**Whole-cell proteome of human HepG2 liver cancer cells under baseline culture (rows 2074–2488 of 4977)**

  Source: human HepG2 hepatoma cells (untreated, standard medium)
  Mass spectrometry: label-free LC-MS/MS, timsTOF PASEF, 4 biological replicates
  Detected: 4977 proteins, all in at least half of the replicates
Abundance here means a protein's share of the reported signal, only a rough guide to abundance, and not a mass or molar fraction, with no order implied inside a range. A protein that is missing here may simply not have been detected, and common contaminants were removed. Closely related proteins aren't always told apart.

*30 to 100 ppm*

| gene | protein name |
| --- | --- |
| AAR2 | Protein AAR2 homolog |
| AASDHPPT | L-aminoadipate-semialdehyde dehydrogenase-phosphopantetheinyl transferase |
| AATF | Protein AATF |
| ABCC1 | Multidrug resistance-associated protein 1 |
| ABHD11 | sn-1-specific diacylglycerol lipase ABHD11 |
| ABT1 | Activator of basal transcription 1 |
| ACOT9 | Acyl-coenzyme A thioesterase 9, mitochondrial |
| ACSL1 | Long-chain-fatty-acid--CoA ligase 1 |
| ADPGK | ADP-dependent glucokinase |
| ADPRS | ADP-ribosylhydrolase ARH3 |
| AGL | Glycogen debranching enzyme |
| AGRN | Agrin |
| AJUBA | LIM domain-containing protein ajuba |
| ALAD | Delta-aminolevulinic acid dehydratase |
| ALCAM | CD166 antigen |
| ALDH1L1 | Cytosolic 10-formyltetrahydrofolate dehydrogenase |
| AMPD2 | AMP deaminase 2 |
| AP3M1 | AP-3 complex subunit mu-1 |
| APPL1 | DCC-interacting protein 13-alpha |
| ARAP1 | Arf-GAP with Rho-GAP domain, ANK repeat and PH domain-containing protein 1 |
| ARF6 | ADP-ribosylation factor 6 |
| ARFGEF2 | Brefeldin A-inhibited guanine nucleotide-exchange protein 2 |
| ARG2 | Arginase-2, mitochondrial |
| ARHGEF1 | Rho guanine nucleotide exchange factor 1 |
| ARL3 | ADP-ribosylation factor-like protein 3 |
| ARL6IP5 | PRA1 family protein 3 |
| ARMC1 | Armadillo repeat-containing protein 1 |
| ARMC6 | Armadillo repeat-containing protein 6 |
| ATG5 | Autophagy protein 5 |
| ATG9A | Autophagy-related protein 9A |
| ATP2B1 | Plasma membrane calcium-transporting ATPase 1 |
| ATP2C1 | Calcium-transporting ATPase type 2C member 1 |
| ATP6V1H | V-type proton ATPase subunit H |
| ATXN2 | Ataxin-2 |
| AURKA | Aurora kinase A |
| B4GAT1 | Beta-1,4-glucuronyltransferase 1 |
| BDH2 | Dehydrogenase/reductase SDR family member 6 |
| BLVRB | Flavin reductase (NADPH) |
| BOLA3 | BolA-like protein 3 |
| BROX | BRO1 domain-containing protein BROX |
| BSDC1 | BSD domain-containing protein 1 |
| BUD31 | Protein BUD31 homolog |
| C11orf54 | Ester hydrolase C11orf54 |
| C19orf25 | UPF0449 protein C19orf25 |
| C8orf82 | UPF0598 protein C8orf82 |
| CAMK1 | Calcium/calmodulin-dependent protein kinase type 1 |
| CAMK2D | Calcium/calmodulin-dependent protein kinase type II subunit delta |
| CASP7 | Caspase-7 |
| CBS | Cystathionine beta-synthase |
| CBX8 | Chromobox protein homolog 8 |
| CCDC12 | Coiled-coil domain-containing protein 12 |
| CCDC86 | Coiled-coil domain-containing protein 86 |
| CD7 | T-cell antigen CD7 |
| CDC34 | Ubiquitin-conjugating enzyme E2 R1 |
| CDC73 | Parafibromin |
| CDK11B | Cyclin-dependent kinase 11B |
| CDK5 | Cyclin-dependent kinase 5 |
| CDKN2AIP | CDKN2A-interacting protein |
| CDR2 | Cerebellar degeneration-related protein 2 |
| CHLSN | Protein cholesin |
| CHP1 | Calcineurin B homologous protein 1 |
| CIAO1 | Probable cytosolic iron-sulfur protein assembly protein CIAO1 |
| CIP2A | Protein CIP2A |
| CKAP5 | Cytoskeleton-associated protein 5 |
| CLINT1 | Clathrin interactor 1 |
| CLIP1 | CAP-Gly domain-containing linker protein 1 |
| CLPX | ATP-dependent clpX-like chaperone, mitochondrial |
| COBLL1 | Cordon-bleu protein-like 1 |
| COG1 | Conserved oligomeric Golgi complex subunit 1 |
| COG3 | Conserved oligomeric Golgi complex subunit 3 |
| COL9A3 | Collagen alpha-3(IX) chain |
| COTL1 | Coactosin-like protein |
| CPSF2 | Cleavage and polyadenylation specificity factor subunit 2 |
| CRNKL1 | Crooked neck-like protein 1 |
| CRTAP | Cartilage-associated protein |
| CRYL1 | Lambda-crystallin homolog |
| CSTF1 | Cleavage stimulation factor subunit 1 |
| CTPS2 | CTP synthase 2 |
| CTR9 | RNA polymerase-associated protein CTR9 homolog |
| CUL4A | Cullin-4A |
| CWC15 | Spliceosome-associated protein CWC15 homolog |
| CWC27 | Spliceosome-associated protein CWC27 homolog |
| DAP | Death-associated protein 1 |
| DCP1A | mRNA-decapping enzyme 1A |
| DCTD | Deoxycytidylate deaminase |
| DCTN3 | Dynactin subunit 3 |
| DCUN1D4 | DCN1-like protein 4 |
| DDAH2 | Putative hydrolase DDAH2 |
| DDX20 | Probable ATP-dependent RNA helicase DDX20 |
| DDX23 | Probable ATP-dependent RNA helicase DDX23 |
| DDX47 | Probable ATP-dependent RNA helicase DDX47 |
| DERA | Deoxyribose-phosphate aldolase |
| DHRS11 | Dehydrogenase/reductase SDR family member 11 |
| DHX16 | Pre-mRNA-splicing factor ATP-dependent RNA helicase DHX16 |
| DHX38 | Pre-mRNA-splicing factor ATP-dependent RNA helicase PRP16 |
| DIP2B | Disco-interacting protein 2 homolog B |
| DIS3L2 | DIS3-like exonuclease 2 |
| DLGAP4 | Disks large-associated protein 4 |
| DNAAF5 | Dynein axonemal assembly factor 5 |
| DNAJC10 | DnaJ homolog subfamily C member 10 |
| DNAJC2 | DnaJ homolog subfamily C member 2 |
| DOCK3 | Dedicator of cytokinesis protein 3 |
| DTD1 | D-aminoacyl-tRNA deacylase 1 |
| DYNC1LI2 | Cytoplasmic dynein 1 light intermediate chain 2 |
| EARS2 | Nondiscriminating glutamyl-tRNA synthetase EARS2, mitochondrial |
| EBNA1BP2 | Probable rRNA-processing protein EBP2 |
| ECHDC1 | Ethylmalonyl-CoA decarboxylase |
| EGLN1 | Egl nine homolog 1 |
| EHD1 | EH domain-containing protein 1 |
| EIF1AX | Eukaryotic translation initiation factor 1A, X-chromosomal |
| EIF2AK2 | Interferon-induced, double-stranded RNA-activated protein kinase |
| EIF4E2 | Eukaryotic translation initiation factor 4E type 2 |
| ELP2 | Elongator complex protein 2 |
| EMC1 | ER membrane protein complex subunit 1 |
| ENAH | Protein enabled homolog |
| EPB41 | Protein 4.1 |
| EPCAM | Epithelial cell adhesion molecule |
| EPS15L1 | Epidermal growth factor receptor substrate 15-like 1 |
| EPS8 | Epidermal growth factor receptor kinase substrate 8 |
| ERAP1 | Endoplasmic reticulum aminopeptidase 1 |
| ERLIN1 | Erlin-1 |
| EVPL | Envoplakin |
| EXOSC2 | Exosome complex component RRP4 |
| EXOSC5 | Exosome complex component RRP46 |
| F11R | Junctional adhesion molecule A |
| FAM8A1 | Protein FAM8A1 |
| FAM98A | Protein FAM98A |
| FASTKD2 | FAST kinase domain-containing protein 2, mitochondrial |
| FERMT2 | Fermitin family homolog 2 |
| FLNC | Filamin-C |
| FLOT2 | Flotillin-2 |
| FMO5 | Flavin-containing monooxygenase 5 |
| FMR1 | Fragile X messenger ribonucleoprotein 1 |
| FN3KRP | Ketosamine-3-kinase |
| FNDC1 | Fibronectin type III domain-containing protein 1 |
| FTSJ1 | tRNA (cytidine(32)/guanosine(34)-2'-O)-methyltransferase |
| GABARAP | Gamma-aminobutyric acid receptor-associated protein |
| GAPVD1 | GTPase-activating protein and VPS9 domain-containing protein 1 |
| GCDH | Glutaryl-CoA dehydrogenase, mitochondrial |
| GDI1 | Rab GDP dissociation inhibitor alpha |
| GGCX | Vitamin K-dependent gamma-carboxylase |
| GGT2P | Inactive glutathione hydrolase 2 |
| GID8 | Glucose-induced degradation protein 8 homolog |
| GINS2 | DNA replication complex GINS protein PSF2 |
| GINS3 | DNA replication complex GINS protein PSF3 |
| GINS4 | DNA replication complex GINS protein SLD5 |
| GMPPA | Mannose-1-phosphate guanylyltransferase regulatory subunit alpha |
| GNA13 | Guanine nucleotide-binding protein subunit alpha-13 |
| GNL1 | Guanine nucleotide-binding protein-like 1 |
| GOLGA2 | Golgin subfamily A member 2 |
| GOSR1 | Golgi SNAP receptor complex member 1 |
| GOSR2 | Golgi SNAP receptor complex member 2 |
| GSTZ1 | Maleylacetoacetate isomerase |
| GTF2E1 | General transcription factor IIE subunit 1 |
| H1-5 | Histone H1.5 |
| HAUS4 | HAUS augmin-like complex subunit 4 |
| HDAC2 | Histone deacetylase 2 |
| HDDC3 | Guanosine-3',5'-bis(diphosphate) 3'-pyrophosphohydrolase MESH1 |
| HECTD1 | E3 ubiquitin-protein ligase HECTD1 |
| HERC2 | E3 ubiquitin-protein ligase HERC2 |
| HEXA | Beta-hexosaminidase subunit alpha |
| HS1BP3 | HCLS1-binding protein 3 |
| HSBP1 | Heat shock factor-binding protein 1 |
| HSD3B7 | 3 beta-hydroxysteroid dehydrogenase type 7 |
| IL1RN | Interleukin-1 receptor antagonist protein |
| IMP4 | U3 small nucleolar ribonucleoprotein protein IMP4 |
| IMPA1 | Inositol monophosphatase 1 |
| ISCU | Iron-sulfur cluster assembly enzyme ISCU |
| ITGB5 | Integrin beta-5 |
| JMJD6 | Bifunctional arginine demethylase and lysyl-hydroxylase JMJD6 |
| KCMF1 | E3 ubiquitin-protein ligase KCMF1 |
| KDM1A | Lysine-specific histone demethylase 1A |
| KIFC1 | Kinesin-like protein KIFC1 |
| KPNA4 | Importin subunit alpha-3 |
| LAMA5 | Laminin subunit alpha-5 |
| LAMTOR1 | Ragulator complex protein LAMTOR1 |
| LIMA1 | LIM domain and actin-binding protein 1 |
| LIPA | Lysosomal acid lipase/cholesteryl ester hydrolase |
| LPP | Lipoma-preferred partner |
| LRBA | Lipopolysaccharide-responsive and beige-like anchor protein |
| LRP1 | Prolow-density lipoprotein receptor-related protein 1 |
| LSM1 | U6 snRNA-associated Sm-like protein LSm1 |
| LSM4 | U6 snRNA-associated Sm-like protein LSm4 |
| LSM7 | U6 snRNA-associated Sm-like protein LSm7 |
| LUC7L | Putative RNA-binding protein Luc7-like 1 |
| LYRM7 | Complex III assembly factor LYRM7 |
| MAK16 | Protein MAK16 homolog |
| MAN2B1 | Lysosomal alpha-mannosidase |
| MAP2K4 | Dual specificity mitogen-activated protein kinase kinase 4 |
| MAP4K4 | Mitogen-activated protein kinase kinase kinase kinase 4 |
| MAPK14 | Mitogen-activated protein kinase 14 |
| MAPK3 | Mitogen-activated protein kinase 3 |
| MARS2 | Methionine--tRNA ligase, mitochondrial |
| MCEE | Methylmalonyl-CoA epimerase, mitochondrial |
| MCRS1 | Microspherule protein 1 |
| MCU | Calcium uniporter protein, mitochondrial |
| MDP1 | Magnesium-dependent phosphatase 1 |
| MEAK7 | MTOR-associated protein MEAK7 |
| MEMO1 | Protein MEMO1 |
| MFAP1 | Microfibrillar-associated protein 1 |
| MGRN1 | E3 ubiquitin-protein ligase MGRN1 |
| MIA3 | Transport and Golgi organization protein 1 homolog |
| MMGT1 | ER membrane protein complex subunit 5 |
| MPHOSPH10 | U3 small nucleolar ribonucleoprotein protein MPP10 |
| MRFAP1 | MORF4 family-associated protein 1 |
| MRI1 | Methylthioribose-1-phosphate isomerase |
| MRPL21 | Large ribosomal subunit protein bL21m |
| MRPL23 | Large ribosomal subunit protein uL23m |
| MRPL24 | Large ribosomal subunit protein uL24m |
| MRPL27 | Large ribosomal subunit protein bL27m |
| MRPL30 | Large ribosomal subunit protein uL30m |
| MRPL38 | Large ribosomal subunit protein mL38 |
| MRPL47 | Large ribosomal subunit protein uL29m |
| MRPS10 | Small ribosomal subunit protein uS10m |
| MRPS2 | Small ribosomal subunit protein uS2m |
| MRPS5 | Small ribosomal subunit protein uS5m |
| MTA1 | Metastasis-associated protein MTA1 |
| MTARC1 | Mitochondrial amidoxime-reducing component 1 |
| MTHFS | 5-formyltetrahydrofolate cyclo-ligase |
| MTOR | Serine/threonine-protein kinase mTOR |
| MYBBP1A | Myb-binding protein 1A |
| MYH7 | Myosin-7 |
| MYO1C | Unconventional myosin-Ic |
| MZT2A | Mitotic-spindle organizing protein 2A |
| NADK2 | NAD kinase 2, mitochondrial |
| NCAPG | Condensin complex subunit 3 |
| NCBP2 | Nuclear cap-binding protein subunit 2 |
| NCOR2 | Nuclear receptor corepressor 2 |
| NCSTN | Nicastrin |
| NDUFB5 | NADH dehydrogenase [ubiquinone] 1 beta subcomplex subunit 5, mitochondrial |
| NDUFB6 | NADH dehydrogenase [ubiquinone] 1 beta subcomplex subunit 6 |
| NDUFS7 | NADH dehydrogenase [ubiquinone] iron-sulfur protein 7, mitochondrial |
| NECAP2 | Adaptin ear-binding coat-associated protein 2 |
| NELFCD | Negative elongation factor C/D |
| NFKB1 | Nuclear factor NF-kappa-B p105 subunit |
| NFS1 | Cysteine desulfurase |
| NHEJ1 | Non-homologous end-joining factor 1 |
| NHLRC2 | NHL repeat-containing protein 2 |
| NIP7 | 60S ribosome subunit biogenesis protein NIP7 homolog |
| NIPSNAP2 | Protein NipSnap homolog 2 |
| NLN | Neurolysin, mitochondrial |
| NOL7 | U3 small nucleolar RNA-associated protein NOL7 |
| NOSIP | Nitric oxide synthase-interacting protein |
| NPTN | Neuroplastin |
| NQO2 | Ribosyldihydronicotinamide dehydrogenase [quinone] |
| NUDCD1 | NudC domain-containing protein 1 |
| NUDCD2 | NudC domain-containing protein 2 |
| NUDT9 | ADP-ribose pyrophosphatase, mitochondrial |
| NUFIP2 | FMR1-interacting protein NUFIP2 |
| NUP133 | Nuclear pore complex protein Nup133 |
| NUP153 | Nuclear pore complex protein Nup153 |
| NUP188 | Nucleoporin NUP188 |
| NUP205 | Nuclear pore complex protein Nup205 |
| NUP37 | Nucleoporin Nup37 |
| NUP43 | Nucleoporin Nup43 |
| NUP58 | Nucleoporin p58/p45 |
| NXF1 | Nuclear RNA export factor 1 |
| OGT | UDP-N-acetylglucosamine--peptide N-acetylglucosaminyltransferase 110 kDa subunit |
| OXSR1 | Serine/threonine-protein kinase OSR1 |
| PAIP1 | Polyadenylate-binding protein-interacting protein 1 |
| PBK | Lymphokine-activated killer T-cell-originated protein kinase |
| PCBD2 | Pterin-4-alpha-carbinolamine dehydratase 2 |
| PDLIM7 | PDZ and LIM domain protein 7 |
| PDS5A | Sister chromatid cohesion protein PDS5 homolog A |
| PEX19 | Peroxisomal biogenesis factor 19 |
| PHAX | Phosphorylated adapter RNA export protein |
| PHKG2 | Phosphorylase b kinase gamma catalytic chain, liver/testis isoform |
| PIGK | GPI-anchor transamidase |
| PIH1D1 | PIH1 domain-containing protein 1 |
| PIP4K2B | Phosphatidylinositol 5-phosphate 4-kinase type-2 beta |
| PKLR | Pyruvate kinase PKLR |
| PKP3 | Plakophilin-3 |
| PLK1 | Serine/threonine-protein kinase PLK1 |
| PMM1 | Phosphomannomutase 1 |
| POLR2B | DNA-directed RNA polymerase II subunit RPB2 |
| POLR2I | DNA-directed RNA polymerase II subunit RPB9 |
| PPM1F | Protein phosphatase 1F |
| PPP1CC | Serine/threonine-protein phosphatase PP1-gamma catalytic subunit |
| PPP2R5D | Serine/threonine-protein phosphatase 2A 56 kDa regulatory subunit delta isoform |
| PPP4C | Serine/threonine-protein phosphatase 4 catalytic subunit |
| PPP4R2 | Serine/threonine-protein phosphatase 4 regulatory subunit 2 |
| PPP6R3 | Serine/threonine-protein phosphatase 6 regulatory subunit 3 |
| PRCP | Lysosomal Pro-X carboxypeptidase |
| PRKAA1 | 5'-AMP-activated protein kinase catalytic subunit alpha-1 |
| PRORP | Mitochondrial ribonuclease P catalytic subunit |
| PRPF38A | Pre-mRNA-splicing factor 38A |
| PRRC2A | Protein PRRC2A |
| PRRC2B | Protein PRRC2B |
| PRRC2C | Protein PRRC2C |
| PSME4 | Proteasome activator complex subunit 4 |
| PSMG4 | Proteasome assembly chaperone 4 |
| PTBP3 | Polypyrimidine tract-binding protein 3 |
| PTPN23 | Tyrosine-protein phosphatase non-receptor type 23 |
| PTRH1 | Peptidyl-tRNA hydrolase |
| PYM1 | Partner of Y14 and mago |
| QRICH1 | Transcriptional regulator QRICH1 |
| RAB3GAP1 | Rab3 GTPase-activating protein catalytic subunit |
| RAB5A | Ras-related protein Rab-5A |
| RABGAP1 | Rab GTPase-activating protein 1 |
| RAD50 | DNA repair protein RAD50 |
| RB1CC1 | RB1-inducible coiled-coil protein 1 |
| RBM17 | Splicing factor 45 |
| RBMS1 | RNA-binding motif, single-stranded-interacting protein 1 |
| RBPMS | RNA-binding protein with multiple splicing |
| RELA | Transcription factor p65 |
| RETREG3 | Reticulophagy regulator 3 |
| RFC2 | Replication factor C subunit 2 |
| RFC3 | Replication factor C subunit 3 |
| RFC5 | Replication factor C subunit 5 |
| RING1 | E3 ubiquitin-protein ligase RING1 |
| RMDN1 | Regulator of microtubule dynamics protein 1 |
| RNMT | mRNA cap guanine-N(7) methyltransferase |
| RO60 | RNA-binding protein RO60 |
| RPL7L1 | Ribosomal protein uL30-like |
| RPP30 | Ribonuclease P protein subunit p30 |
| RPS27L | Ribosomal protein eS27-like |
| RPS6KA1 | Ribosomal protein S6 kinase alpha-1 |
| RRP1B | Ribosomal RNA processing protein 1 homolog B |
| RTCA | RNA 3'-terminal phosphate cyclase |
| RTF2 | Replication termination factor 2 |
| RTKN | Rhotekin |
| S100A1 | Protein S100-A1 |
| S100A10 | Protein S100-A10 |
| SCAMP1 | Secretory carrier-associated membrane protein 1 |
| SEC61A2 | Protein transport protein Sec61 subunit alpha isoform 2 |
| SEC63 | Translocation protein SEC63 homolog |
| SEH1L | Nucleoporin SEH1 |
| SELENOI | Ethanolaminephosphotransferase 1 |
| SGPL1 | Sphingosine-1-phosphate lyase 1 |
| SH3BGRL | Adapter SH3BGRL |
| SLC25A3 | Solute carrier family 25 member 3 |
| SLC30A1 | Proton-coupled zinc antiporter SLC30A1 |
| SLTM | SAFB-like transcription modulator |
| SMC4 | Structural maintenance of chromosomes protein 4 |
| SMN1 | Survival motor neuron protein |
| SMNDC1 | Survival of motor neuron-related-splicing factor 30 |
| SNX12 | Sorting nexin-12 |
| SOAT1 | Sterol O-acyltransferase 1 |
| SORT1 | Sortilin |
| SOX9 | Transcription factor SOX-9 |
| SPAG7 | Sperm-associated antigen 7 |
| SPCS2 | Signal peptidase complex subunit 2 |
| SQLE | Squalene monooxygenase |
| SREK1 | Splicing regulatory glutamine/lysine-rich protein 1 |
| SRPRA | Signal recognition particle receptor subunit alpha |
| STAMBP | STAM-binding protein |
| STK24 | Serine/threonine-protein kinase 24 |
| STK26 | Serine/threonine-protein kinase 26 |
| STK4 | Serine/threonine-protein kinase 4 |
| STOM | Stomatin |
| STRIP1 | Striatin-interacting protein 1 |
| STT3B | Dolichyl-diphosphooligosaccharide--protein glycosyltransferase subunit STT3B |
| STUB1 | E3 ubiquitin-protein ligase CHIP |
| STX5 | Syntaxin-5 |
| SUMF2 | Inactive C-alpha-formylglycine-generating enzyme 2 |
| SUMO1 | Small ubiquitin-related modifier 1 |
| SYF2 | Pre-mRNA-splicing factor SYF2 |
| SYMPK | Symplekin |
| TBCC | Tubulin-specific chaperone C |
| TBRG4 | FAST kinase domain-containing protein 4 |
| TCEA3 | Transcription elongation factor A protein 3 |
| TERF2IP | Telomeric repeat-binding factor 2-interacting protein 1 |
| TGM2 | Protein-glutamine gamma-glutamyltransferase 2 |
| THBS1 | Thrombospondin-1 |
| THNSL1 | Threonine synthase-like 1 |
| TIMM9 | Mitochondrial import inner membrane translocase subunit Tim9 |
| TIPRL | TIP41-like protein |
| TMED2 | Transmembrane emp24 domain-containing protein 2 |
| TMEM205 | Transmembrane protein 205 |
| TMEM209 | Transmembrane protein 209 |
| TMPO | Lamina-associated polypeptide 2, isoforms beta/gamma |
| TNS3 | Tensin-3 |
| TOP1 | DNA topoisomerase 1 |
| TOR1A | Torsin-1A |
| TOR1AIP1 | Torsin-1A-interacting protein 1 |
| TPMT | Thiopurine S-methyltransferase |
| TRAPPC6B | Trafficking protein particle complex subunit 6B |
| TRIM24 | Transcription intermediary factor 1-alpha |
| TRIP10 | Cdc42-interacting protein 4 |
| TRNT1 | CCA tRNA nucleotidyltransferase 1, mitochondrial |
| TRUB1 | Pseudouridylate synthase TRUB1 |
| TTC4 | Tetratricopeptide repeat protein 4 |
| TUBB4B | Tubulin beta-4B chain |
| TXNDC9 | Thioredoxin domain-containing protein 9 |
| UBA3 | NEDD8-activating enzyme E1 catalytic subunit |
| UBE2C | Ubiquitin-conjugating enzyme E2 C |
| UBE2G2 | Ubiquitin-conjugating enzyme E2 G2 |
| UBE2V2 | Ubiquitin-conjugating enzyme E2 variant 2 |
| UBE2Z | Ubiquitin-conjugating enzyme E2 Z |
| UBL4A | Ubiquitin-like protein 4A |
| UBLCP1 | Ubiquitin-like domain-containing CTD phosphatase 1 |
| UBQLN1 | Ubiquilin-1 |
| UBXN7 | UBX domain-containing protein 7 |
| UCK2 | Uridine-cytidine kinase 2 |
| UFL1 | E3 UFM1-protein ligase 1 |
| UTP15 | U3 small nucleolar RNA-associated protein 15 homolog |
| UXS1 | UDP-glucuronic acid decarboxylase 1 |
| VPS28 | Vacuolar protein sorting-associated protein 28 homolog |
| VPS4A | Vacuolar protein sorting-associated protein 4A |
| WASF2 | Actin-binding protein WASF2 |
| WBP11 | WW domain-binding protein 11 |
| WDHD1 | WD repeat and HMG-box DNA-binding protein 1 |
| WDR18 | WD repeat-containing protein 18 |
| WDR4 | tRNA (guanine-N(7)-)-methyltransferase non-catalytic subunit WDR4 |
| WDR43 | WD repeat-containing protein 43 |
| WFS1 | Wolframin |
| WTAP | Pre-mRNA-splicing regulator WTAP |
| XRCC1 | DNA repair protein XRCC1 |
| YKT6 | Synaptobrevin homolog YKT6 |
| YLPM1 | YLP motif-containing protein 1 |
| ZC3H4 | Zinc finger CCCH domain-containing protein 4 |
| ZNF207 | BUB3-interacting and GLEBS motif-containing protein ZNF207 |
| ZNF598 | E3 ubiquitin-protein ligase ZNF598 |
| ZNF787 | Zinc finger protein 787 |
| ZW10 | Centromere/kinetochore protein zw10 homolog |